**PNP, Purine nucleoside phosphorylase in Oryctolagus cuniculus**

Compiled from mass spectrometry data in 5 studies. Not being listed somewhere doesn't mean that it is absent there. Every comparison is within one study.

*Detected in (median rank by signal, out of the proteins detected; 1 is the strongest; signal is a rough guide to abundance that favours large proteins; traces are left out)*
• liver — rank 240 of 800 (3 studies, 220 to 250)
• liver (Oryctolagus cuniculus with Rabbit haemorrhagic disease virus) — rank 290 of 1200 (1 study)
• seminal plasma — rank 260 of 460 (1 study)
• heart left ventricle — rank 2400 of 4300 (1 study)